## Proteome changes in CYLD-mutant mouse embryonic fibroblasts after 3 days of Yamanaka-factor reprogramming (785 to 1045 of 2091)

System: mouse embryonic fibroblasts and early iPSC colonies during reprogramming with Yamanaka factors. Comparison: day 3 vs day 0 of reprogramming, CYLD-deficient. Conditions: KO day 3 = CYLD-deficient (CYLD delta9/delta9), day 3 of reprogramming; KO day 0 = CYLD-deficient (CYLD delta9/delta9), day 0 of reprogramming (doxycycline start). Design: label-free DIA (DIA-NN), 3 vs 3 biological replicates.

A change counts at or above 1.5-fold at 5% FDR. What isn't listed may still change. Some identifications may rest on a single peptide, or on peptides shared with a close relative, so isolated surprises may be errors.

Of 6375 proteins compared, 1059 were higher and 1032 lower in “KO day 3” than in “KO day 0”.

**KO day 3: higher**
gene name,accession,description,factor
Snapin,Q9Z266,SNARE-associated protein Snapin,2-fold
Phgdh,Q61753,D-3-phosphoglycerate dehydrogenase,2-fold
Tsr1,Q5SWD9,Pre-rRNA-processing protein TSR1 homolog,2-fold
Dhfr,P00375,Dihydrofolate reductase,2-fold
Vps51,Q3UVL4,Vacuolar protein sorting-associated protein 51 homolog,2-fold
Eif4a1,P60843,Eukaryotic initiation factor 4A-I,2-fold
Tomm34,Q9CYG7,Mitochondrial import receptor subunit TOM34,2-fold
Ctsc,P97821,Dipeptidyl peptidase 1,2-fold
Setd7,Q8VHL1,Histone-lysine N-methyltransferase SETD7,2-fold
Mrm3,Q5ND52,"rRNA methyltransferase 3, mitochondrial",2-fold
Tbk1,Q9WUN2,Serine/threonine-protein kinase TBK1,2-fold
Gsta2,P10648,Glutathione S-transferase A2,2-fold
Rrm1,P07742,Ribonucleoside-diphosphate reductase large subunit,2-fold
Ubr1,O70481,E3 ubiquitin-protein ligase UBR1,2-fold
Pdcd11,Q6NS46,Protein RRP5 homolog,2-fold
Cdc123,Q8CII2,Translation initiation factor eIF2 assembly protein,2-fold
Imp3,Q921Y2,U3 small nucleolar ribonucleoprotein protein IMP3,2-fold
Runx1,Q03347,Runt-related transcription factor 1,2-fold
Lyar,Q08288,Cell growth-regulating nucleolar protein,2-fold
Dennd5a,Q6PAL8,DENN domain-containing protein 5A,2-fold
Smpd1,Q04519,Sphingomyelin phosphodiesterase,1.9-fold
Lap3,Q9CPY7,Cytosol aminopeptidase,1.9-fold
Hmbs,P22907,Porphobilinogen deaminase,1.9-fold
Epb41,P48193,Protein 4.1,1.9-fold
Tars2,Q3UQ84,"Threonine--tRNA ligase, mitochondrial",1.9-fold
Spr,Q64105,Sepiapterin reductase,1.9-fold
Atp7a,Q64430,Copper-transporting ATPase 1,1.9-fold
Trappc10,Q3TLI0,Trafficking protein particle complex subunit 10,1.9-fold
Csk,P41241,Tyrosine-protein kinase CSK,1.9-fold
Rcc2,Q8BK67,Protein RCC2,1.9-fold
Crabp2/Crabp1,P22935,Cellular retinoic acid-binding protein 2,1.9-fold
Wdr4,Q9EP82,tRNA (guanine-N(7)-)-methyltransferase non-catalytic subunit WDR4,1.9-fold
Ccdc9,Q8VC31,Coiled-coil domain-containing protein 9,1.9-fold
Mtap,Q9CQ65,S-methyl-5'-thioadenosine phosphorylase,1.9-fold
Enoph1,Q8BGB7,Enolase-phosphatase E1,1.9-fold
Fbxo21,Q8VDH1,F-box only protein 21,1.9-fold
Ndrg1,Q62433,Protein NDRG1,1.9-fold
Lyplal1,Q3UFF7,Lysophospholipase-like protein 1,1.9-fold
Sco1,Q5SUC9,"Protein SCO1 homolog, mitochondrial",1.9-fold
0610012G03Rik,A0A0J9YTR2,RIKEN cDNA 0610012G03 gene,1.9-fold
Crls1,Q80ZM8,Cardiolipin synthase (CMP-forming),1.9-fold
Btaf1,E9QAE3,B-TFIID TATA-box-binding protein-associated factor 1,1.9-fold
Atad3a,Q925I1,ATPase family AAA domain-containing protein 3A,1.9-fold
Ntn3,Q9R1A3,Netrin-3,1.9-fold
Fhip1b,Q3U2I3,FHF complex subunit HOOK-interacting protein 1B,1.9-fold
Glo1,Q9CPU0,Lactoylglutathione lyase,1.9-fold
Usp24,B1AY13,Ubiquitin carboxyl-terminal hydrolase 24,1.9-fold
Polr2h,Q923G2,"DNA-directed RNA polymerases I, II, and III subunit RPABC3",1.9-fold
Dnajc7,Q9QYI3,DnaJ homolog subfamily C member 7,1.9-fold
Asns,Q61024,Asparagine synthetase [glutamine-hydrolyzing],1.9-fold
Dtd1,Q9DD18,D-aminoacyl-tRNA deacylase 1,1.9-fold
Slc7a5,Q9Z127,Large neutral amino acids transporter small subunit 1,1.9-fold
Rxrb,P28704,Retinoic acid receptor RXR-beta,1.9-fold
Ddx10,Q80Y44,Probable ATP-dependent RNA helicase DDX10,1.9-fold
Aprt,P08030,Adenine phosphoribosyltransferase,1.9-fold
Nob1,Q8BW10,RNA-binding protein NOB1,1.9-fold
Pa2g4,P50580,Proliferation-associated protein 2G4,1.9-fold
Pbk,Q9JJ78,Lymphokine-activated killer T-cell-originated protein kinase,1.9-fold
Noc4l,Q8BHY2,Nucleolar complex protein 4 homolog,1.9-fold
Nufip1,Q9QXX8,FMR1-interacting protein NUFIP1,1.9-fold
Nosip,Q9D6T0,Nitric oxide synthase-interacting protein,1.9-fold
Bola1,Q9D8S9,BolA-like protein 1,1.9-fold
Arhgef18,Q6P9R4,Rho guanine nucleotide exchange factor 18,1.9-fold
Chd7/Chd8,A2AJK6,Chromodomain-helicase-DNA-binding protein 7,1.9-fold
Naa15,Q80UM3,"N-alpha-acetyltransferase 15, NatA auxiliary subunit",1.9-fold
Tbl3,Q8C4J7,Transducin beta-like protein 3,1.9-fold
Gtf2h3,Q8VD76,General transcription factor IIH subunit 3,1.9-fold
Dcxr,Q91X52,L-xylulose reductase,1.9-fold
Pabpc2,G5E8X2,"Poly(A)-binding protein, cytoplasmic 4-like",1.9-fold
Mak16,Q8BGS0,Protein MAK16 homolog,1.9-fold
Wdr37,Q8CBE3,WD repeat-containing protein 37,1.9-fold
Ppp2r5a,Q6PD03,Serine/threonine-protein phosphatase 2A 56 kDa regulatory subunit alpha isoform,1.9-fold
Pop1,Q8K205,"Processing of 1, ribonuclease P/MRP family, (S. cerevisiae)",1.9-fold
Uap1l1,Q3TW96,UDP-N-acetylhexosamine pyrophosphorylase-like protein 1,1.9-fold
Tut1,Q8R3F9,Speckle targeted PIP5K1A-regulated poly(A) polymerase,1.9-fold
Cbr1,P48758,Carbonyl reductase [NADPH] 1,1.9-fold
Pef1,Q8BFY6,Peflin,1.9-fold
Commd4,Q9CQ02,COMM domain-containing protein 4,1.9-fold
Xpnpep3,B7ZMP1,Xaa-Pro aminopeptidase 3,1.9-fold
Cdc34,Q8CFI2,Ubiquitin-conjugating enzyme E2 R1,1.9-fold
Tada1,Q99LM9,Transcriptional adapter 1,1.9-fold
Sars1,P26638,"Serine--tRNA ligase, cytoplasmic",1.9-fold
Tuba4a/Tuba1c,P68368,Tubulin alpha-4A chain,1.9-fold
Ddx52,Q8K301,Probable ATP-dependent RNA helicase DDX52,1.9-fold
Raf1,Q99N57,RAF proto-oncogene serine/threonine-protein kinase,1.9-fold
Ano1,Q8BHY3,Anoctamin-1,1.9-fold
Tma7,Q8K003,Translation machinery-associated protein 7,1.9-fold
Etv3,Q8R4Z4,ETS translocation variant 3,1.9-fold
Dgka,O88673,Diacylglycerol kinase alpha,1.9-fold
G6pdx,Q00612,Glucose-6-phosphate 1-dehydrogenase X,1.9-fold
Bax,Q07813,Apoptosis regulator BAX,1.9-fold
Eif5a/Eif5a2,P63242,Eukaryotic translation initiation factor 5A-1,1.9-fold
Rnaseh2b,Q80ZV0,Ribonuclease H2 subunit B,1.9-fold
Wdr75,Q3U821,WD repeat-containing protein 75,1.9-fold
Mrpl9,Q99N94,Large ribosomal subunit protein bL9m,1.9-fold
Rabepk,Q8VCH5,Rab9 effector protein with kelch motifs,1.9-fold
Elovl6,Q920L5,Very long chain fatty acid elongase 6,1.9-fold
Heatr3,Q8BQM4,HEAT repeat-containing protein 3,1.9-fold
Lxn,P70202,Latexin,1.9-fold
Adsl,P54822,Adenylosuccinate lyase,1.9-fold
Sfn/Ywhag/Ywhae/…,O70456,14-3-3 protein sigma,1.9-fold
Brix1,Q9DCA5,Ribosome biogenesis protein BRX1 homolog,1.9-fold
Gprc5a,Q8BHL4,Retinoic acid-induced protein 3,1.9-fold
Ngdn,Q9DB96,Neuroguidin,1.9-fold
Myd88,P22366,Myeloid differentiation primary response protein MyD88,1.9-fold
Gss,P51855,Glutathione synthetase,1.9-fold
Cyp2j6,O54750,Cytochrome P450 2J6,1.9-fold
Wdr36,Q3TAQ9,WD repeat domain 36,1.9-fold
Nt5c,Q9JM14,"5'(3')-deoxyribonucleotidase, cytosolic type",1.9-fold
Hebp1,Q9R257,Heme-binding protein 1,1.9-fold
Mapk14,P47811,Mitogen-activated protein kinase 14,1.9-fold
Pip5k1c,O70161,Phosphatidylinositol 4-phosphate 5-kinase type-1 gamma,1.9-fold
Nle1,Q8VEJ4,Notchless protein homolog 1,1.9-fold
Hspbp1,Q99P31,Hsp70-binding protein 1,1.9-fold
Prep,Q9QUR6,Prolyl endopeptidase,1.9-fold
Itpr1/Itpr3/Itpr2,P11881,"Inositol 1,4,5-trisphosphate-gated calcium channel ITPR1",1.9-fold
Gopc,Q8BH60,Golgi-associated PDZ and coiled-coil motif-containing protein,1.9-fold
Oxsr1,Q6P9R2,Serine/threonine-protein kinase OSR1,1.9-fold
Taf4b,G5E8Z2,Transcription initiation factor TFIID subunit 4B,1.9-fold
Rpp40,Q8R1F9,Ribonuclease P protein subunit p40,1.9-fold
Ifrd2,Q9D8U0,Interferon-related developmental regulator 2,1.9-fold
Nsun5,Q8K4F6,28S rRNA (cytosine-C(5))-methyltransferase,1.9-fold
Pak4,Q8BTW9,Serine/threonine-protein kinase PAK 4,1.9-fold
Kdm1b,Q8CIG3,Lysine-specific histone demethylase 1B,1.9-fold
Trnt1,Q8K1J6,"CCA tRNA nucleotidyltransferase 1, mitochondrial",1.9-fold
Otud6b,Q8K2H2,Deubiquitinase OTUD6B,1.8-fold
Rps6ka1/Rps6ka3,P18653,Ribosomal protein S6 kinase alpha-1,1.8-fold
Polr1b,P70700,DNA-directed RNA polymerase I subunit RPA2,1.8-fold
Tubb5/Tubb2a/Tubb2b/…,P99024,Tubulin beta-5 chain,1.8-fold
Exd2,Q8VEG4,Exonuclease 3'-5' domain-containing protein 2,1.8-fold
Mrpl46,Q9EQI8,Large ribosomal subunit protein mL46,1.8-fold

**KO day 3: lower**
gene,accession,protein,factor
Nrp1,P97333,Neuropilin-1,2.1-fold
Sgf29,Q9DA08,SAGA-associated factor 29,2.1-fold
Slc38a10,Q5I012,Solute carrier family 38 member 10,2.1-fold
Actn1,Q7TPR4,Alpha-actinin-1,2.1-fold
Kank2,Q8BX02,KN motif and ankyrin repeat domain-containing protein 2,2.1-fold
Ndufb4,Q9CQC7,NADH dehydrogenase [ubiquinone] 1 beta subcomplex subunit 4,2.1-fold
Pbrm1,Q8BSQ9,Protein polybromo-1,2.1-fold
Emd,O08579,Emerin,2.1-fold
Arnt,P53762,Aryl hydrocarbon receptor nuclear translocator,2.1-fold
Rnaset2a/Rnaset2b,C0HKG5,Ribonuclease T2-A,2.1-fold
Hp1bp3,Q3TEA8,Heterochromatin protein 1-binding protein 3,2.1-fold
Bet1l,O35153,BET1-like protein,2.1-fold
Gnpda2,Q9CRC9,Glucosamine-6-phosphate deaminase 2,2.1-fold
Synpo,Q8CC35,Synaptopodin,2.1-fold
Irf2bp2,E9Q1P8,Interferon regulatory factor 2-binding protein 2,2.1-fold
Armt1,A6H630,Damage-control phosphatase ARMT1,2.1-fold
Cyp51a1,Q8K0C4,Lanosterol 14-alpha demethylase,2.1-fold
Tmf1,B9EKI3,TATA element modulatory factor,2.1-fold
Decr2,Q9WV68,"Peroxisomal 2,4-dienoyl-CoA reductase [(3E)-enoyl-CoA-producing]",2.1-fold
Mcc,E9PWI3,Mutated in colorectal cancers,2.1-fold
Yipf5,Q9EQQ2,Protein YIPF5,2.1-fold
Msmo1,Q9CRA4,Methylsterol monooxygenase 1,2.1-fold
Sipa1l3,G3X9J0,Signal-induced proliferation-associated 1-like protein 3,2.1-fold
Rnf6,Q9DBU5,E3 ubiquitin-protein ligase RNF6,2.1-fold
Cox6b1,P56391,Cytochrome c oxidase subunit 6B1,2.1-fold
Slc8a1,P70414,Sodium/calcium exchanger 1,2.1-fold
Flot2,Q60634,Flotillin-2,2.1-fold
Scfd2,Q8BTY8,Sec1 family domain-containing protein 2,2.1-fold
Rbbp9,O88851,Serine hydrolase RBBP9,2.1-fold
Rtn4,Q99P72,Reticulon-4,2.1-fold
Abhd12,Q99LR1,Lysophosphatidylserine lipase ABHD12,2.1-fold
Ebag9,Q9D0V7,Receptor-binding cancer antigen expressed on SiSo cells,2.1-fold
Nfic,P70255,Nuclear factor 1 C-type,2.1-fold
Zmym3,Q9JLM4,Zinc finger MYM-type protein 3,2.1-fold
Stx11,Q9D3G5,Syntaxin-11,2.1-fold
Gnai1/Gnai2,B2RSH2,Guanine nucleotide-binding protein G(i) subunit alpha-1,2.1-fold
Pbxip1,Q3TVI8,Pre-B-cell leukemia transcription factor-interacting protein 1,2.1-fold
Mia3,Q8BI84,Transport and Golgi organization protein 1 homolog,2.1-fold
Cirbp,P60824,Cold-inducible RNA-binding protein,2.1-fold
Gsn,P13020,Gelsolin,2.1-fold
Prph/Vim,P15331,Peripherin,2.1-fold
Sec22b,O08547,Vesicle-trafficking protein SEC22b,2.1-fold
Flna,Q8BTM8,Filamin-A,2-fold
Nr2f2,P43135,COUP transcription factor 2,2-fold
Gas6,Q61592,Growth arrest-specific protein 6,2-fold
Fam171a1,A2ATK9,"Family with sequence similarity 171, member A1",2-fold
Mgrn1,Q9D074,E3 ubiquitin-protein ligase MGRN1,2-fold
Mia2,Q91ZV0,Melanoma inhibitory activity protein 2,2-fold
Cers6,Q8C172,Ceramide synthase 6,2-fold
Sparc,P07214,SPARC,2-fold
Vps37a,Q8CHS8,Vacuolar protein sorting-associated protein 37A,2-fold
Plod2,Q9R0B9,"Procollagen-lysine,2-oxoglutarate 5-dioxygenase 2",2-fold
Dnajb4,Q9D832,DnaJ homolog subfamily B member 4,2-fold
Rhoq,Q8R527,Rho-related GTP-binding protein RhoQ,2-fold
Znf532,Q6NXK2,Zinc finger protein 532,2-fold
Rrbp1,Q99PL5,Ribosome-binding protein 1,2-fold
Ifngr1,P15261,Interferon gamma receptor 1,2-fold
Dhrs7,Q9CXR1,Dehydrogenase/reductase SDR family member 7,2-fold
Trim59,Q922Y2,Tripartite motif-containing protein 59,2-fold
Manea,Q6NXH2,"Glycoprotein endo-alpha-1,2-mannosidase",2-fold
Cthrc1,Q9D1D6,Collagen triple helix repeat-containing protein 1,2-fold
Ero1a,Q8R180,ERO1-like protein alpha,2-fold
Anxa11,P97384,Annexin A11,2-fold
Ltbr,P50284,Tumor necrosis factor receptor superfamily member 3,2-fold
Rhod,P97348,Rho-related GTP-binding protein RhoD,2-fold
Rala,P63321,Ras-related protein Ral-A,2-fold
Tspan3,Q9QY33,Tetraspanin-3,2-fold
Sorbs3,Q9R1Z8,Vinexin,2-fold
Ubxn4,Q8VCH8,UBX domain-containing protein 4,2-fold
Dpy19l4,A2AJQ3,Probable C-mannosyltransferase DPY19L4,2-fold
Flnb,Q80X90,Filamin-B,2-fold
Tbc1d2,B1AVH7,TBC1 domain family member 2A,2-fold
Purb/Pura,O35295,Transcriptional regulator protein Pur-beta,2-fold
Kiaa1671,Q8BRV5,Uncharacterized protein KIAA1671,2-fold
Plec,Q9QXS1,Plectin,2-fold
Pls3,Q99K51,Plastin-3,2-fold
Camkk1,Q8VBY2,Calcium/calmodulin-dependent protein kinase kinase 1,2-fold
Enpp5,Q9EQG7,Ectonucleotide pyrophosphatase/phosphodiesterase family member 5,2-fold
Myl6,Q60605,Myosin light polypeptide 6,2-fold
Sgpl1,Q8R0X7,Sphingosine-1-phosphate lyase 1,2-fold
Flot1,O08917,Flotillin-1,2-fold
Srsf11,E9Q6E5,Serine and arginine-rich-splicing factor 11,2-fold
Q80X32,Q80X32,UPF0461 protein C5orf24 homolog,2-fold
Fhl1,P97447,Four and a half LIM domains protein 1,2-fold
Arid5b,Q8BM75,AT-rich interactive domain-containing protein 5B,2-fold
Cmtm4,Q8CJ61,CKLF-like MARVEL transmembrane domain-containing protein 4,2-fold
Osbpl5,Q9ER64,Oxysterol-binding protein-related protein 5,2-fold
Bnip3l,Q9Z2F7,BCL2/adenovirus E1B 19 kDa protein-interacting protein 3-like,2-fold
Susd6,Q8BGE4,Sushi domain-containing protein 6,2-fold
Calr,P14211,Calreticulin,2-fold
Zfp9,Q8BIS1,Zinc finger protein 9,2-fold
Dcaf5,Q80T85,DDB1- and CUL4-associated factor 5,2-fold
Phf3,B2RQG2,PHD finger protein 3,2-fold
Cept1,Q8BGS7,Choline/ethanolaminephosphotransferase 1,2-fold
Itgav,P43406,Integrin alpha-V,2-fold
Arid1b,E9Q4N7,AT-rich interactive domain-containing protein 1B,2-fold
Stx17,Q9D0I4,Syntaxin-17,2-fold
Rest,Q8VIG1,RE1-silencing transcription factor,2-fold
Rnf43,Q5NCP0,E3 ubiquitin-protein ligase RNF43,2-fold
Nkain4,Q9JMG4,Sodium/potassium-transporting ATPase subunit beta-1-interacting protein 4,2-fold
Pakap,O54931,PALM2-AKAP2 fusion protein,2-fold
Myo1c,Q9WTI7,Unconventional myosin-Ic,2-fold
Clmp,Q8R373,CXADR-like membrane protein,2-fold
Npc1,O35604,NPC intracellular cholesterol transporter 1,2-fold
C2cd2,E9Q3C1,C2 domain-containing protein 2,2-fold
Pcdhga4,Q91XY4,Protocadherin gamma-A4,2-fold
Stim2,P83093,Stromal interaction molecule 2,2-fold
Fblim1,Q71FD7,Filamin-binding LIM protein 1,2-fold
Sptan1,P16546,"Spectrin alpha chain, non-erythrocytic 1",2-fold
Snx9,Q91VH2,Sorting nexin-9,2-fold
Selenon,D3Z2R5,Selenoprotein N,2-fold
Fndc3a,Q8BX90,Fibronectin type-III domain-containing protein 3A,2-fold
Slc20a2,Q80UP8,Sodium-dependent phosphate transporter 2,1.9-fold
Ttc17,E9PVB5,Tetratricopeptide repeat protein 17,1.9-fold
Lmna,P48678,Prelamin-A/C,1.9-fold
Tmem119,Q8R138,Transmembrane protein 119,1.9-fold
Sdcbp,O08992,Syntenin-1,1.9-fold
Smarcd3,Q6P9Z1,SWI/SNF-related matrix-associated actin-dependent regulator of chromatin subfamily D member 3,1.9-fold
Ccdc167,Q9D162,Coiled-coil domain-containing protein 167,1.9-fold
Cdc42se1,Q8BHL7,CDC42 small effector protein 1,1.9-fold
Tmem184b,Q8BG09,Transmembrane protein 184B,1.9-fold
Ubap2l,Q80X50,Ubiquitin-associated protein 2-like,1.9-fold
Pde4dip,Q80YT7,Myomegalin,1.9-fold
Rab8b,P61028,Ras-related protein Rab-8B,1.9-fold
Edil3,O35474,EGF-like repeat and discoidin I-like domain-containing protein 3,1.9-fold
Slc9a6,A1L3P4,Sodium/hydrogen exchanger 6,1.9-fold
Sqstm1,Q64337,Sequestosome-1,1.9-fold
Vmn1r193,I7HIK1,Vomeronasal type-1 receptor,1.9-fold
Rnf113a2,Q14B01,Ring finger protein 113A2,1.9-fold
Tspoap1,Q7TNF8,Peripheral-type benzodiazepine receptor-associated protein 1,1.9-fold